== LRRC47 Leucine rich repeat containing 47, Chlorocebus sabaeus ==

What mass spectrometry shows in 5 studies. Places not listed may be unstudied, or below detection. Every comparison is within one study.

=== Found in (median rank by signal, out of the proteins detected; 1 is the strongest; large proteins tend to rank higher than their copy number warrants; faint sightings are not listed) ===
COS-7 cells: #740 of 7900 (1 study)
Vero E6 cells (Chlorocebus sabaeus with Severe acute respiratory syndrome coronavirus 2): #710 of 4300 (4 studies, 570 to 2300)
Vero E6 cells: #1400 of 5100 (2 studies, 760 to 2000)